## PS 18:1_22:6

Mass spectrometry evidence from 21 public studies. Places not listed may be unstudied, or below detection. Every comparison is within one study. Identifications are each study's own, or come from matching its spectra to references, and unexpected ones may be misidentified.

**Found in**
liver (Mus musculus) [4 studies]
brain (Mus musculus) [2 studies]
cerebrum (Mus musculus) [2 studies]
skeletal muscle (Danio rerio) [1 study]
hippocampus (Homo sapiens) [1 study]
MIA PaCa-2 cells (Homo sapiens) [1 study]
Hep3B cells (Homo sapiens) [1 study]
RCC4 cells (Homo sapiens) [1 study]
dorsolateral prefrontal cortex (Homo sapiens) [1 study]
liver (Macaca fascicularis) [1 study]
blood serum (Macaca fascicularis) [1 study]
hepatic portal vein serum (Macaca fascicularis) [1 study]
heart (Mus musculus) [1 study]
adrenal gland (Mus musculus) [1 study]
brown adipose tissue (Mus musculus) [1 study]
eye (Mus musculus) [1 study]
kidney (Mus musculus) [1 study]
skeletal muscle (Mus musculus) [1 study]
testis (Mus musculus) [1 study]
white adipose tissue (Mus musculus) [1 study]
retina (Mus musculus) [1 study]
ear skin (Mus musculus) [1 study]
lung airways (Mus musculus) [1 study]
adipose tissue (Mus musculus) [1 study]
liver tumor (Mus musculus) [1 study]
spinal cord (Mus musculus) [1 study]
bone marrow-derived macrophages (Mus musculus) [1 study]

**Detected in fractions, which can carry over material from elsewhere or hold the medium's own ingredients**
skeletal muscle, mitochondria (Mus musculus) [1 study]

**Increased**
LPS plus IFNγ vs untreated, in bone marrow-derived macrophages from mice: 3× (n=4)
transverse aortic constriction vs sham, in Pla2g6 wild-type mice, in hearts of adult male C57BL/6J mice: 1.9× (n=4)
Fads2 knockout vs wild type, in kidney of 8-10 week old male C57BL/6J mice: 1.7× (n=3)
Fads2 knockout vs wild type, in liver of 8-10 week old male C57BL/6J mice: 1.8× (n=3)
Fads2 knockout vs wild type, in testis of 8-10 week old male C57BL/6J mice: 2.9× (n=3)

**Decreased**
chronic 10% CCl4 vs olive oil control, in liver of adult male mice: 1.9× (n=6)